TOM1L2 (Target of myb1 like 2 membrane trafficking protein), Macaca fascicularis

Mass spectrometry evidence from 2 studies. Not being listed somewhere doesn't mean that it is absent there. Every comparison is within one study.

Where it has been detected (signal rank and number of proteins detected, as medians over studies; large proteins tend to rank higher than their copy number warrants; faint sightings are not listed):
  cerebral cortex: #960 of 5300 (1 study)
  spinal cord: #1400 of 5200 (1 study)

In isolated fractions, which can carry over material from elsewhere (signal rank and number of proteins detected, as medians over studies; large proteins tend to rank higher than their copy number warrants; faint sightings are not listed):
  cerebral cortex, synaptosomes: #630 of 7900 (1 study)